# Centrosomal protein of 68 kDa (CEP68), Homo sapiens

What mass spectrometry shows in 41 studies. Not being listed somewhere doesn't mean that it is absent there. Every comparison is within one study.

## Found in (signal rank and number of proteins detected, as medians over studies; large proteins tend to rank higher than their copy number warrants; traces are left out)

- hCMEC/D3 cells; rank 560 of 3200 (1 study)
- Panc 10.05 cells; rank 1900 of 5500 (1 study)
- Ramos cells; rank 3300 of 6800 (1 study)
- HCT116 cells; rank 4500 of 11000 (1 study)
- 1321N1 cells; rank 5600 of 11000 (1 study)
- HEK293T cells; rank 4900 of 7300 (1 study)
- endothelial colony forming cells; rank 5500 of 8300 (1 study)
- PSN1 cells; rank 5900 of 8900 (1 study)
- HUVEC; rank 5800 of 8500 (1 study)
- D283 Med cells; rank 6500 of 9600 (1 study)
- iPSC-derived cardiomyocytes; rank 7000 of 11000 (1 study)
- LS180 cells; rank 7400 of 11000 (1 study)

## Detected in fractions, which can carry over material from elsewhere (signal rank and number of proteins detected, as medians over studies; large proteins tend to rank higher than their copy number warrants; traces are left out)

- KE-37 cells, centrosomes; rank 160 of 3000 (1 study)

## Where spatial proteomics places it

- mitochondrion (UniProt gives cytoplasm and cytoskeleton); NCI-H2009 cells, NCI-H727 cells
- centrosome; HEK293 cells

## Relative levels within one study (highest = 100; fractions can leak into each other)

- HCC1599 cells 100, MDA-MB-468 cells 55, MDA-MB-453 cells 51, SUM185PE cells 48, down to BT-549 cells 44
- MHH-CALL-4 cells 100, COG-LL-394h cells 93, NALM-16 cells 91, COG-LL-355h cells 84, down to MOLT-16 cells 34
- Panc 10.05 cells 100, MIA PaCa-2 cells 1

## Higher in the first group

- human A431 epidermoid carcinoma cells | gefitinib (48 h) vs untreated, both with control siRNA | 1.4-fold (n=3)
- human A431 epidermoid carcinoma cells | gefitinib (48 h) vs untreated, both with BCL6 siRNA | 1.3-fold (n=3)
- cultured human cells (FamB set) | Torin vs DMSO | 1.4-fold (n=4)
- embryoid bodies differentiated from human H9 embryonic stem cells vs human H9 embryonic stem cells | embryoid body differentiation vs undifferentiated stem cells | 1.3-fold (n=3)
- human HEK293 cells | ATP5F1B knockout vs wild type | 1.8-fold (n=3)
- human HEK293 wild-type cells | hypoxia (1% O2, 1 week) vs normoxia (21% O2) | 2.6-fold (n=3)
- human HEK cells with inducible His-tagged SPG7 | doxycycline-induced SPG7 E409Q vs uninduced (DMSO) | 2.2-fold (n=5)
- human HEK293T cells | chronic heat stress 39 °C for 4 days vs 37 °C, Hsp90α knockout | 1.9-fold (n=3)
- human HEK293T cells | MLN4924 vs DMSO in cysteine-free medium | 1.6-fold (n=4)
- human HMC3 microglial cells | Torin2 (24 h) vs DMSO | 2-fold (n=3)
- human Huh7 hepatoma cells | 10 mM FAC vs untreated | 1.7-fold (n=4)
- H9 human embryonic stem cells differentiating into induced neurons by NGN2 induction | day 2 vs day 0 of neuronal differentiation | 1.8-fold (n=2)
- H9 human embryonic stem cells differentiating into induced neurons by NGN2 induction | day 4 vs day 0 of neuronal differentiation | 2.2-fold (n=2)
- H9 human embryonic stem cells differentiating into induced neurons by NGN2 induction | day 6 vs day 0 of neuronal differentiation | 2.6-fold (n=2)
- H9 human embryonic stem cells differentiating into induced neurons by NGN2 induction | day 8 vs day 0 of neuronal differentiation | 2.3-fold (n=2); this study has 2 more such comparisons
- human iPSC-derived cells carrying doxycycline-inducible NGN2, cultured feeder-free | day 7 of neuronal induction vs undifferentiated iPSCs | 1.6-fold (n=3)
- human induced pluripotent stem cells differentiated into keratinocytes in culture | passage 0 vs day 17 of differentiation | quantified only in Passage 0 (n=5)
- human KOLF2.1J iPSCs differentiated into neurons in culture | day 3 of neuronal differentiation vs undifferentiated iPSCs | 1.9-fold (n=5)
- immortalized human KM155C25 skeletal muscle satellite cells | differentiation day 1 (24 h) vs proliferating myoblasts (day -1) | 2-fold (n=3)
- immortalized human KM155C25 skeletal muscle satellite cells | differentiation day 2 (48 h) vs proliferating myoblasts (day -1) | 2.7-fold (n=3)
- immortalized human KM155C25 skeletal muscle satellite cells | differentiation day 3 (72 h) vs proliferating myoblasts (day -1) | 2.9-fold (n=3)
- immortalized human KM155C25 skeletal muscle satellite cells | differentiation day 4 (96 h) vs proliferating myoblasts (day -1) | 2.8-fold (n=3)
- human NB1 neuroblastoma cells | ALKAL2 with lorlatinib vs ALKAL2 alone, 24 h | 1.7-fold (n=2)
- human PaTu-8988T pancreatic cancer cells | 5 uM brequinar (24 h) vs DMSO | 2.1-fold (n=3)
- human ReNcell neural stem cells differentiated into neurons | day 3 vs day 0 of neuronal induction, 2D culture | 1.8-fold (n=2)
- human ReNcell neural stem cells differentiated into neurons | day 8 vs day 0 of neuronal induction, 2D culture | 1.6-fold (n=2)
- human ReNcell neural stem cells differentiated into neurons | day 18 vs day 0 of neuronal induction, 2D culture | 1.6-fold (n=2)

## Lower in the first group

- primary B cells isolated from human peripheral blood and cultured | EBV infection (28 days) vs uninfected | 1.8-fold (n=3)
- human HEK293T cells | chronic heat stress 39 °C for 4 days vs 37 °C, Hsp90β knockout | 2.2-fold (n=3)
- human induced pluripotent stem cells differentiated into keratinocytes in culture | day 17 of differentiation vs day 0 | quantified only in Day 0 (n=5)
- human MM.1S multiple myeloma cells | E14 (1 µM, 18 h) vs DMSO | 2.2-fold (n=4)

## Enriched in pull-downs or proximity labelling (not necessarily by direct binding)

- streptavidin pull-downs of biotinylated proteins from human cells with doxycycline-inducible TurboID fusions | RAF1 catalytic domain-TurboID vs GFP-TurboID, both in full medium | quantified only in CAT full medium (n=3)
- centrosome-bait immunoprecipitates from iPSC-derived human neural stem cells (day 15) | CDK5RAP2 pull-down vs no-antibody control, DMSO-treated | quantified only in CDK5RAP2 DMSO (n=4)
- centrosome-bait immunoprecipitates from iPSC-derived human neurons (day 40) | CDK5RAP2 pull-down vs no-antibody control | quantified only in CDK5RAP2 (n=4)

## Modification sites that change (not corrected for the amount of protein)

- S126 phosphorylation (Q76N32): human BL-2 Burkitt lymphoma cells | 30 min anti-IgM stimulation vs unstimulated, both with DMSO solvent | 1.9-fold higher (n=2)
- S136 phosphorylation (Q76N32): human BL-2 Burkitt lymphoma cells | 30 min anti-IgM stimulation vs unstimulated, both with DMSO solvent | 1.5-fold higher (n=2)
- S349 phosphorylation (Q76N32): human BT-474 cells | 10% serum (10 min) vs untreated | 15-fold higher (n=4)
- S349 phosphorylation (Q76N32): human DLD-1 cells | 10% serum (10 min) vs untreated | 47-fold higher (n=4)
- S349 phosphorylation (Q76N32): human pancreatic ductal adenocarcinoma cells | copanlisib plus subasumstat (24 h) vs vehicle control (24 h) | 2-fold higher (n=3)
- S349 phosphorylation (Q76N32): human SW837 colorectal cancer cells | MRTX1257 (72 h) vs DMSO | 1.4-fold higher (n=4)
- S435 phosphorylation (Q76N32): human BL-2 Burkitt lymphoma cells | 30 min anti-IgM stimulation vs unstimulated, both with DMSO solvent | 1.4-fold lower (n=2)
- S435 phosphorylation (Q76N32): human cardiac myocytes (HCM) in culture | 10% serum (10 min) vs untreated | 2.6-fold lower (n=4)
- S435 phosphorylation (Q76N32): human DLD-1 cells | 10% serum (10 min) vs untreated | 1.7-fold lower (n=4)
- S435 phosphorylation (Q76N32): human HaCaT cells | 10% serum (10 min) vs untreated | 2.5-fold lower (n=4)
- S435 phosphorylation (Q76N32): human pluripotent stem cells differentiating into cerebral organoids | 4 days vs 0 min of differentiation | 1.3-fold lower (n=4)
- S447 phosphorylation (Q76N32): human NCI-H358 lung cancer cells | MRTX1257 (24 h) vs DMSO | 1.5-fold higher (n=4)
- S447 phosphorylation (Q76N32): human HaCaT cells | 10% serum (10 min) vs untreated | 2.6-fold lower (n=4)
- S478 phosphorylation (Q76N32): human NCI-H358 lung cancer cells | MRTX1257 (24 h) vs DMSO | 1.7-fold higher (n=4)
- S478 phosphorylation (Q76N32): human OVCAR-8 ovarian cancer cells | brigatinib (2.5 µM, 24 h) vs untreated | 1.3-fold lower (n=3)
- S478 phosphorylation (Q76N32): human pancreatic ductal adenocarcinoma cells | copanlisib plus subasumstat (24 h) vs vehicle control (24 h) | 2.2-fold higher (n=3)
- Y482 phosphorylation (Q76N32): human OVCAR-8 ovarian cancer cells | brigatinib (2.5 µM, 24 h) vs untreated | 1.4-fold higher (n=3)